Synaptotagmin-13 BioID proximity labelling in dog MDCK kidney epithelial cells

Synaptotagmin-13 (Syt13) is an atypical synaptotagmin that does not depend on calcium. It is thought to traffic vesicles and to help pancreatic endocrine cells leave the ductal epithelium during islet formation. To find proteins near Syt13, MDCK canine kidney epithelial cells stably expressing Syt13 fused to the biotin ligase BirA were given biotin. Biotinylated proteins were then captured on NeutrAvidin beads and compared with captures from cells expressing Syt13 without BirA.

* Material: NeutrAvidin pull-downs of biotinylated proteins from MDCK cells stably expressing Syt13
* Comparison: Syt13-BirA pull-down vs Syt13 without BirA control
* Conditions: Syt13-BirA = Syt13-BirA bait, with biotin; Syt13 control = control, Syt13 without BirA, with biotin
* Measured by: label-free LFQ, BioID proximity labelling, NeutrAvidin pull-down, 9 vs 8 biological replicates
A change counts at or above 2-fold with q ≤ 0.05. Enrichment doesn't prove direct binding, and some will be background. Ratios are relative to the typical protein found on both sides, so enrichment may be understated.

Of 231 proteins compared, 13 were enriched.

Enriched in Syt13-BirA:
gene	protein name	fold	replicates agreeing	q
CLINT1	Clathrin interactor 1	15-fold	9/9	0.0003
SLC4A7	Sodium bicarbonate cotransporter 3	9.3-fold	3/3	0.0003
CAV1	Caveolin-1	4.1-fold	8/8	0.0003
CCT8	T-complex protein 1 subunit theta	2.9-fold	9/9	0.009
EIF4G1	Eukaryotic translation initiation factor 4 gamma 1	2.9-fold	3/3	0.01

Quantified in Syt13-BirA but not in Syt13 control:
gene	protein name	replicates detected
ANK3	Ankyrin-3	8/9
HGS	Hepatocyte growth factor-regulated tyrosine kinase substrate	9/9
SYT13	Synaptotagmin-13	9/9
LRBA	Lipopolysaccharide-responsive and beige-like anchor protein	9/9
EFHD2	EF-hand domain-containing protein D2	8/9
ACBD3	Golgi resident protein GCP60	9/9
STAM2	Signal transducing adapter molecule 2	8/9
GIGYF2	GRB10-interacting GYF protein 2	8/9

Several enriched proteins belong to the endocytic and endosomal sorting machinery: the ESCRT-0 components HGS and STAM2 were detected only with the fusion, and the clathrin adaptor CLINT1 and caveolin-1 were strongly enriched. The Golgi protein ACBD3 also appears, which fits Syt13's Golgi localisation. Peptides were matched against a human protein database, so dog proteins are identified through sequence shared with their human orthologues.